Dihydrolipoyl dehydrogenase (NCU02407) in Neurospora crassa

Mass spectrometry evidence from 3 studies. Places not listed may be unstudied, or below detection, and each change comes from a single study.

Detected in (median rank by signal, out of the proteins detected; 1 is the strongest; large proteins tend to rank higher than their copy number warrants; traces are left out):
mycelium	#58 of 3600 (1 study)
conidia	#58 of 3600 (1 study)
cultured cells	#70 of 3200 (2 studies)